# rplE – 50S ribosomal protein L5 in Citrobacter rodentium

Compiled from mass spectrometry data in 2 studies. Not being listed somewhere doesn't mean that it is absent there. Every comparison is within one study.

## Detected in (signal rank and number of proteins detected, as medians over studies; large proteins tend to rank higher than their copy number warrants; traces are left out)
  colon epithelium (Mus musculus with Citrobacter rodentium) — #3300 of 6300 (1 study)

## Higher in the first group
  EpCAM+ colonic epithelial cells sorted from distal colon of C57BL/6 mice; wild-type C. rodentium-attached cells (6 dpi) vs uninfected: 17-fold (n=3)
  EpCAM+ colonic epithelial cells sorted from distal colon of C57BL/6 mice; CRM12 C. rodentium-attached cells (6 dpi) vs uninfected: 6.3-fold (n=3)
  EpCAM+ colonic epithelial cells sorted from distal colon of C57BL/6 mice; C. rodentium-attached vs non-attached cells, wild-type infection at 6 dpi: 12-fold (n=3)
  EpCAM+ colonic epithelial cells sorted from distal colon of C57BL/6 mice; C. rodentium-attached vs non-attached cells, CRM12 infection at 6 dpi: 4-fold (n=3)